Protein composition of the grana thylakoid fraction from Arabidopsis thaliana rosettes (rows 1–117 of 235)

Thylakoid membranes were isolated from rosettes of wild-type Arabidopsis thaliana Col-0 plants, partly solubilized with the mild detergent digitonin, and separated by differential centrifugation. The grana fraction pellets at relatively low speed. It represents the stacked, appressed thylakoid regions, which are classically enriched in photosystem II and its light-harvesting antenna.

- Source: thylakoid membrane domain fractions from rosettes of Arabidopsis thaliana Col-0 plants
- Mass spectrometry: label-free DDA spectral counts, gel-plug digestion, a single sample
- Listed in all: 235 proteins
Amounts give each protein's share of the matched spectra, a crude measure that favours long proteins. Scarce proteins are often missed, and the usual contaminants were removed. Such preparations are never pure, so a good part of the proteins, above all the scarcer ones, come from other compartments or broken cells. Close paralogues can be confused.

{"Rank": 1, "Gene": "psbB", "Description": "Photosystem II CP47 reaction center protein", "Share (%)": 5.1, "Usual location": "plastid and chloroplast"}
{"Rank": 2, "Gene": "LHCB1.1", "Description": "Chlorophyll a-b binding protein 2, chloroplastic", "Share (%)": 3, "Usual location": "plastid and chloroplast"}
{"Rank": 3, "Gene": "atpB", "Description": "ATP synthase subunit beta, chloroplastic", "Share (%)": 2.9, "Usual location": "plastid and chloroplast"}
{"Rank": 4, "Gene": "psbC", "Description": "Photosystem II CP43 reaction center protein", "Share (%)": 2.8, "Usual location": "plastid and chloroplast"}
{"Rank": 5, "Gene": "LHCB5", "Description": "Chlorophyll a-b binding protein CP26, chloroplastic", "Share (%)": 2.6, "Usual location": "plastid and chloroplast"}
{"Rank": 6, "Gene": "psaB", "Description": "Photosystem I P700 chlorophyll a apoprotein A2", "Share (%)": 2, "Usual location": "plastid and chloroplast"}
{"Rank": 7, "Gene": "LHCB4.1", "Description": "Chlorophyll a-b binding protein CP29.1, chloroplastic", "Share (%)": 2, "Usual location": "plastid and chloroplast"}
{"Rank": 8, "Gene": "AN1_LOCUS1714", "Description": "Chlorophyll a-b binding protein, chloroplastic", "Share (%)": 1.9, "Usual location": ""}
{"Rank": 9, "Gene": "PSBO1", "Description": "Oxygen-evolving enhancer protein 1-1, chloroplastic", "Share (%)": 1.8, "Usual location": "plastid and chloroplast"}
{"Rank": 10, "Gene": "psaD1", "Description": "Photosystem I reaction center subunit II-1, chloroplastic", "Share (%)": 1.7, "Usual location": "plastid and chloroplast"}
{"Rank": 11, "Gene": "PSBP1", "Description": "Oxygen-evolving enhancer protein 2-1, chloroplastic", "Share (%)": 1.7, "Usual location": "plastid and chloroplast"}
{"Rank": 12, "Gene": "atpA", "Description": "ATP synthase subunit alpha, chloroplastic", "Share (%)": 1.6, "Usual location": "plastid and chloroplast"}
{"Rank": 13, "Gene": "FTSH2", "Description": "ATP-dependent zinc metalloprotease FTSH 2, chloroplastic", "Share (%)": 1.5, "Usual location": "plastid and chloroplast"}
{"Rank": 14, "Gene": "psbA", "Description": "Photosystem II protein D1", "Share (%)": 1.5, "Usual location": "plastid and chloroplast"}
{"Rank": 15, "Gene": "PSBS", "Description": "Photosystem II 22 kDa protein, chloroplastic", "Share (%)": 1.4, "Usual location": "plastid and chloroplast"}
{"Rank": 16, "Gene": "PTAC16", "Description": "Protein PLASTID TRANSCRIPTIONALLY ACTIVE 16, chloroplastic", "Share (%)": 1.4, "Usual location": "plastid and chloroplast"}
{"Rank": 17, "Gene": "psaA", "Description": "Photosystem I P700 chlorophyll a apoprotein A1", "Share (%)": 1.3, "Usual location": "plastid and chloroplast"}
{"Rank": 18, "Gene": "LHCB4.2", "Description": "Chlorophyll a-b binding protein CP29.2, chloroplastic", "Share (%)": 1.2, "Usual location": "plastid and chloroplast"}
{"Rank": 19, "Gene": "FTSH1", "Description": "ATP-dependent zinc metalloprotease FTSH 1, chloroplastic", "Share (%)": 1.2, "Usual location": "plastid and chloroplast"}
{"Rank": 20, "Gene": "psbD", "Description": "Photosystem II D2 protein", "Share (%)": 1.2, "Usual location": "plastid and chloroplast"}
{"Rank": 21, "Gene": "petA", "Description": "Cytochrome f", "Share (%)": 1.2, "Usual location": "plastid and chloroplast"}
{"Rank": 22, "Gene": "LHCA4", "Description": "Chlorophyll a-b binding protein 4, chloroplastic", "Share (%)": 1, "Usual location": "plastid and chloroplast"}
{"Rank": 23, "Gene": "LOX2", "Description": "Lipoxygenase 2, chloroplastic", "Share (%)": 0.9, "Usual location": "plastid and chloroplast"}
{"Rank": 24, "Gene": "MFP1", "Description": "MAR-binding filament-like protein 1", "Share (%)": 0.87, "Usual location": "plastid and chloroplast"}
{"Rank": 25, "Gene": "LFNR1", "Description": "Ferredoxin--NADP reductase, leaf isozyme 1, chloroplastic", "Share (%)": 0.79, "Usual location": "plastid and chloroplast"}
{"Rank": 26, "Gene": "ATPC1", "Description": "ATP synthase gamma chain 1, chloroplastic", "Share (%)": 0.76, "Usual location": "plastid and chloroplast"}
{"Rank": 27, "Gene": "CYP74A", "Description": "Allene oxide synthase, chloroplastic", "Share (%)": 0.73, "Usual location": "plastid and chloroplast"}
{"Rank": 28, "Gene": "CAS", "Description": "Calcium sensing receptor, chloroplastic", "Share (%)": 0.67, "Usual location": "plastid and chloroplast"}
{"Rank": 29, "Gene": "TIC62", "Description": "Protein TIC 62, chloroplastic", "Share (%)": 0.67, "Usual location": "plastid and chloroplast"}
{"Rank": 30, "Gene": "PSBO2", "Description": "Oxygen-evolving enhancer protein 1-2, chloroplastic", "Share (%)": 0.65, "Usual location": "plastid and chloroplast"}
{"Rank": 31, "Gene": "At4g21280", "Description": "16 kDa subunit of oxygen evolving system of photosystem II", "Share (%)": 0.65, "Usual location": ""}
{"Rank": 32, "Gene": "A0A7G2ESL0", "Description": "(thale cress) hypothetical protein", "Share (%)": 0.62, "Usual location": ""}
{"Rank": 33, "Gene": "TL29", "Description": "Thylakoid lumenal 29 kDa protein, chloroplastic", "Share (%)": 0.62, "Usual location": "plastid and chloroplast"}
{"Rank": 34, "Gene": "LHCB2.4", "Description": "Chlorophyll a-b binding protein 2.4, chloroplastic", "Share (%)": 0.59, "Usual location": "plastid and chloroplast"}
{"Rank": 35, "Gene": "PSAF", "Description": "Photosystem I reaction center subunit III, chloroplastic", "Share (%)": 0.59, "Usual location": "plastid and chloroplast"}
{"Rank": 36, "Gene": "psaC", "Description": "Photosystem I iron-sulfur center", "Share (%)": 0.56, "Usual location": "plastid and chloroplast"}
{"Rank": 37, "Gene": "LHCA2", "Description": "Photosystem I chlorophyll a/b-binding protein 2, chloroplastic", "Share (%)": 0.53, "Usual location": "plastid and chloroplast"}
{"Rank": 38, "Gene": "LHCA3", "Description": "Photosystem I chlorophyll a/b-binding protein 3-1, chloroplastic", "Share (%)": 0.53, "Usual location": "plastid and chloroplast"}
{"Rank": 39, "Gene": "PNSB2", "Description": "Photosynthetic NDH subunit of subcomplex B 2, chloroplastic", "Share (%)": 0.53, "Usual location": "plastid and chloroplast"}
{"Rank": 40, "Gene": "atpF", "Description": "ATP synthase subunit b, chloroplastic", "Share (%)": 0.51, "Usual location": "plastid and chloroplast"}
{"Rank": 41, "Gene": "LFNR2", "Description": "Ferredoxin--NADP reductase, leaf isozyme 2, chloroplastic", "Share (%)": 0.48, "Usual location": "plastid and chloroplast"}
{"Rank": 42, "Gene": "At1g54780", "Description": "UPF0603 protein At1g54780, chloroplastic", "Share (%)": 0.48, "Usual location": "plastid and chloroplast"}
{"Rank": 43, "Gene": "PSBR", "Description": "Photosystem II 10 kDa polypeptide, chloroplastic", "Share (%)": 0.45, "Usual location": "plastid and chloroplast"}
{"Rank": 44, "Gene": "PSAE1", "Description": "Photosystem I reaction center subunit IV A, chloroplastic", "Share (%)": 0.45, "Usual location": "plastid and chloroplast"}
{"Rank": 45, "Gene": "FBA2", "Description": "Fructose-bisphosphate aldolase 2, chloroplastic", "Share (%)": 0.42, "Usual location": "plastid and chloroplast"}
{"Rank": 46, "Gene": "PDE334", "Description": "AT4g32260/F10M6_100", "Share (%)": 0.42, "Usual location": ""}
{"Rank": 47, "Gene": "rps3", "Description": "Small ribosomal subunit protein uS3c", "Share (%)": 0.42, "Usual location": "plastid and chloroplast"}
{"Rank": 48, "Gene": "STN8", "Description": "Serine/threonine-protein kinase STN8, chloroplastic", "Share (%)": 0.42, "Usual location": "plastid and chloroplast"}
{"Rank": 49, "Gene": "STN7", "Description": "Serine/threonine-protein kinase STN7, chloroplastic", "Share (%)": 0.42, "Usual location": "plastid and chloroplast"}
{"Rank": 50, "Gene": "PSAN", "Description": "Photosystem I reaction center subunit N, chloroplastic", "Share (%)": 0.42, "Usual location": "plastid and chloroplast"}
{"Rank": 51, "Gene": "LHCA1", "Description": "Chlorophyll a-b binding protein 6, chloroplastic", "Share (%)": 0.39, "Usual location": "plastid and chloroplast"}
{"Rank": 52, "Gene": "CHLP", "Description": "Geranylgeranyl diphosphate reductase, chloroplastic", "Share (%)": 0.39, "Usual location": "plastid and chloroplast"}
{"Rank": 53, "Gene": "RCA", "Description": "Ribulose bisphosphate carboxylase/oxygenase activase, chloroplastic", "Share (%)": 0.39, "Usual location": "plastid and chloroplast"}
{"Rank": 54, "Gene": "SOQ1", "Description": "Protein SUPPRESSOR OF QUENCHING 1, chloroplastic", "Share (%)": 0.39, "Usual location": "plastid and chloroplast"}
{"Rank": 55, "Gene": "PNSB1", "Description": "Photosynthetic NDH subunit of subcomplex B 1, chloroplastic", "Share (%)": 0.39, "Usual location": "plastid and chloroplast"}
{"Rank": 56, "Gene": "atpE", "Description": "ATP synthase epsilon chain, chloroplastic", "Share (%)": 0.37, "Usual location": "plastid and chloroplast"}
{"Rank": 57, "Gene": "LHCB3", "Description": "Chlorophyll a-b binding protein 3, chloroplastic", "Share (%)": 0.37, "Usual location": "plastid and chloroplast"}
{"Rank": 58, "Gene": "AN1_LOCUS22495", "Description": "Rubredoxin family protein", "Share (%)": 0.37, "Usual location": ""}
{"Rank": 59, "Gene": "APXT", "Description": "L-ascorbate peroxidase T, chloroplastic", "Share (%)": 0.37, "Usual location": "plastid and chloroplast"}
{"Rank": 60, "Gene": "FTSH5", "Description": "ATP-dependent zinc metalloprotease FTSH 5, chloroplastic", "Share (%)": 0.37, "Usual location": "plastid and chloroplast"}
{"Rank": 61, "Gene": "ndhH", "Description": "NAD(P)H-quinone oxidoreductase subunit H, chloroplastic", "Share (%)": 0.37, "Usual location": "plastid and chloroplast"}
{"Rank": 62, "Gene": "RPL5", "Description": "Large ribosomal subunit protein uL5c", "Share (%)": 0.37, "Usual location": "plastid and chloroplast"}
{"Rank": 63, "Gene": "PETs", "Description": "Polyprotein of EF-Ts, chloroplastic", "Share (%)": 0.37, "Usual location": "plastid and chloroplast"}
{"Rank": 64, "Gene": "ATPD", "Description": "ATP synthase subunit delta, chloroplastic", "Share (%)": 0.37, "Usual location": "plastid and chloroplast"}
{"Rank": 65, "Gene": "PSAL", "Description": "Photosystem I reaction center subunit XI, chloroplastic", "Share (%)": 0.37, "Usual location": "plastid and chloroplast"}
{"Rank": 66, "Gene": "rps5", "Description": "Small ribosomal subunit protein uS5c", "Share (%)": 0.34, "Usual location": "plastid and chloroplast"}
{"Rank": 67, "Gene": "TGG2", "Description": "Myrosinase 2", "Share (%)": 0.34, "Usual location": ""}
{"Rank": 68, "Gene": "PORC", "Description": "Protochlorophyllide reductase C, chloroplastic", "Share (%)": 0.34, "Usual location": "plastid and chloroplast"}
{"Rank": 69, "Gene": "ALB3", "Description": "Inner membrane protein ALBINO3, chloroplastic", "Share (%)": 0.34, "Usual location": "plastid and chloroplast"}
{"Rank": 70, "Gene": "STR4", "Description": "Rhodanese-like domain-containing protein 4, chloroplastic", "Share (%)": 0.34, "Usual location": "plastid and chloroplast"}
{"Rank": 71, "Gene": "petC", "Description": "Cytochrome b6-f complex iron-sulfur subunit, chloroplastic", "Share (%)": 0.34, "Usual location": "plastid and chloroplast"}
{"Rank": 72, "Gene": "LHB1B1", "Description": "Chlorophyll a-b binding protein, chloroplastic", "Share (%)": 0.34, "Usual location": ""}
{"Rank": 73, "Gene": "psbE", "Description": "Cytochrome b559 subunit alpha", "Share (%)": 0.34, "Usual location": "plastid and chloroplast"}
{"Rank": 74, "Gene": "rbcL", "Description": "Ribulose bisphosphate carboxylase large chain", "Share (%)": 0.34, "Usual location": "plastid and chloroplast"}
{"Rank": 75, "Gene": "RPL1", "Description": "Large ribosomal subunit protein uL1c", "Share (%)": 0.34, "Usual location": "plastid and chloroplast"}
{"Rank": 76, "Gene": "RNJ", "Description": "Ribonuclease J", "Share (%)": 0.31, "Usual location": "plastid and chloroplast"}
{"Rank": 77, "Gene": "PNSL1", "Description": "Photosynthetic NDH subunit of lumenal location 1, chloroplastic", "Share (%)": 0.31, "Usual location": "plastid and chloroplast"}
{"Rank": 78, "Gene": "TL20.3", "Description": "Thylakoid lumenal protein TL20.3, chloroplastic", "Share (%)": 0.31, "Usual location": "plastid and chloroplast"}
{"Rank": 79, "Gene": "CRD1", "Description": "Magnesium-protoporphyrin IX monomethyl ester [oxidative] cyclase, chloroplastic", "Share (%)": 0.31, "Usual location": "plastid and chloroplast"}
{"Rank": 80, "Gene": "RPL3A", "Description": "Large ribosomal subunit protein uL3c", "Share (%)": 0.31, "Usual location": "plastid and chloroplast"}
{"Rank": 81, "Gene": "RPS1", "Description": "Small ribosomal subunit protein bS1c", "Share (%)": 0.31, "Usual location": "plastid and chloroplast"}
{"Rank": 82, "Gene": "AT9943_LOCUS9770", "Description": "(thale cress) hypothetical protein", "Share (%)": 0.28, "Usual location": ""}
{"Rank": 83, "Gene": "PSAG", "Description": "Photosystem I reaction center subunit V, chloroplastic", "Share (%)": 0.28, "Usual location": "plastid and chloroplast"}
{"Rank": 84, "Gene": "PSRP2", "Description": "Small ribosomal subunit protein cS22", "Share (%)": 0.28, "Usual location": "plastid and chloroplast"}
{"Rank": 85, "Gene": "HCF244", "Description": "Protein HIGH CHLOROPHYLL FLUORESCENCE PHENOTYPE 244, chloroplastic", "Share (%)": 0.28, "Usual location": "plastid and chloroplast"}
{"Rank": 86, "Gene": "AXX17_At1g65710", "Description": "Rieske domain-containing protein", "Share (%)": 0.28, "Usual location": ""}
{"Rank": 87, "Gene": "FTSH8", "Description": "ATP-dependent zinc metalloprotease FTSH 8, chloroplastic", "Share (%)": 0.28, "Usual location": "plastid and chloroplast"}
{"Rank": 88, "Gene": "THF1", "Description": "Protein THYLAKOID FORMATION 1, chloroplastic", "Share (%)": 0.28, "Usual location": "plastid and chloroplast"}
{"Rank": 89, "Gene": "RPL4", "Description": "Large ribosomal subunit protein uL4c", "Share (%)": 0.28, "Usual location": "plastid and chloroplast"}
{"Rank": 90, "Gene": "At5g38660/MBB18_21", "Description": "Uncharacterized protein At5g38660/MBB18_21", "Share (%)": 0.28, "Usual location": ""}
{"Rank": 91, "Gene": "PSAH1", "Description": "Photosystem I reaction center subunit VI-1, chloroplastic", "Share (%)": 0.25, "Usual location": "plastid and chloroplast"}
{"Rank": 92, "Gene": "PAP6", "Description": "Plastid-lipid-associated protein 6, chloroplastic", "Share (%)": 0.25, "Usual location": "plastid and chloroplast"}
{"Rank": 93, "Gene": "petB", "Description": "Cytochrome b6", "Share (%)": 0.25, "Usual location": "plastid and chloroplast"}
{"Rank": 94, "Gene": "MNJ8.18", "Description": "AT5g37360/MNJ8_150", "Share (%)": 0.25, "Usual location": ""}
{"Rank": 95, "Gene": "PNSL4", "Description": "Photosynthetic NDH subunit of lumenal location 4, chloroplastic", "Share (%)": 0.25, "Usual location": "plastid and chloroplast"}
{"Rank": 96, "Gene": "PNSL5", "Description": "Photosynthetic NDH subunit of lumenal location 5, chloroplastic", "Share (%)": 0.25, "Usual location": "plastid and chloroplast"}
{"Rank": 97, "Gene": "LHCB4.3", "Description": "Chlorophyll a-b binding protein CP29.3, chloroplastic", "Share (%)": 0.25, "Usual location": "plastid and chloroplast"}
{"Rank": 98, "Gene": "ndhS", "Description": "NAD(P)H-quinone oxidoreductase subunit S, chloroplastic", "Share (%)": 0.25, "Usual location": "plastid and chloroplast"}
{"Rank": 99, "Gene": "RPL15", "Description": "Large ribosomal subunit protein uL15c", "Share (%)": 0.25, "Usual location": "plastid and chloroplast"}
{"Rank": 100, "Gene": "PSBQ2", "Description": "Oxygen-evolving enhancer protein 3-2, chloroplastic", "Share (%)": 0.25, "Usual location": "plastid and chloroplast"}
{"Rank": 101, "Gene": "PGRL1A", "Description": "PGR5-like protein 1A, chloroplastic", "Share (%)": 0.25, "Usual location": "plastid and chloroplast"}
{"Rank": 102, "Gene": "EGY2", "Description": "Probable zinc metalloprotease EGY2, chloroplastic", "Share (%)": 0.25, "Usual location": "plastid and chloroplast"}
{"Rank": 103, "Gene": "RPL10", "Description": "Large ribosomal subunit protein uL10c", "Share (%)": 0.25, "Usual location": "plastid and chloroplast"}
{"Rank": 104, "Gene": "PORB", "Description": "Protochlorophyllide reductase B, chloroplastic", "Share (%)": 0.25, "Usual location": "plastid and chloroplast"}
{"Rank": 105, "Gene": "RPL6", "Description": "Large ribosomal subunit protein uL6c", "Share (%)": 0.25, "Usual location": "plastid and chloroplast"}
{"Rank": 106, "Gene": "HCF136", "Description": "Photosystem II stability/assembly factor HCF136, chloroplastic", "Share (%)": 0.25, "Usual location": "plastid and chloroplast"}
{"Rank": 107, "Gene": "RPL12A", "Description": "Large ribosomal subunit protein bL12cz", "Share (%)": 0.22, "Usual location": "plastid and chloroplast"}
{"Rank": 108, "Gene": "LIL3.1", "Description": "Light-harvesting complex-like protein 3 isotype 1, chloroplastic", "Share (%)": 0.22, "Usual location": "plastid and chloroplast"}
{"Rank": 109, "Gene": "SCY1", "Description": "Preprotein translocase subunit SCY1, chloroplastic", "Share (%)": 0.22, "Usual location": "plastid and chloroplast"}
{"Rank": 110, "Gene": "STR9", "Description": "Rhodanese-like domain-containing protein 9, chloroplastic", "Share (%)": 0.22, "Usual location": "plastid and chloroplast"}
{"Rank": 111, "Gene": "CYP38", "Description": "Peptidyl-prolyl cis-trans isomerase CYP38, chloroplastic", "Share (%)": 0.22, "Usual location": "plastid and chloroplast"}
{"Rank": 112, "Gene": "ndhF", "Description": "NAD(P)H-quinone oxidoreductase subunit 5, chloroplastic", "Share (%)": 0.22, "Usual location": "plastid and chloroplast"}
{"Rank": 113, "Gene": "CYP26-2", "Description": "Peptidyl-prolyl cis-trans isomerase CYP26-2, chloroplastic", "Share (%)": 0.22, "Usual location": "plastid and chloroplast"}
{"Rank": 114, "Gene": "PAP4", "Description": "Probable plastid-lipid-associated protein 4, chloroplastic", "Share (%)": 0.22, "Usual location": "plastid and chloroplast"}
{"Rank": 115, "Gene": "At1g17220", "Description": "Translation initiation factor IF-2, chloroplastic", "Share (%)": 0.22, "Usual location": "plastid and chloroplast"}
{"Rank": 116, "Gene": "petD", "Description": "Cytochrome b6-f complex subunit 4", "Share (%)": 0.2, "Usual location": "plastid and chloroplast"}
{"Rank": 117, "Gene": "PRXQ", "Description": "Peroxiredoxin Q, chloroplastic", "Share (%)": 0.2, "Usual location": "plastid and chloroplast"}

Photosystem II core subunits (CP47, CP43, D1, D2), the LHCII and minor antenna proteins CP26 and CP29, and the oxygen-evolving complex proteins PsbO and PsbP lead the list, as expected for appressed membranes. Photosystem I and ATP synthase subunits are also detected, because detergent fractionation gives enriched domains rather than pure ones. The jasmonate-pathway enzymes lipoxygenase 2 and allene oxide synthase also appear among the more abundant proteins.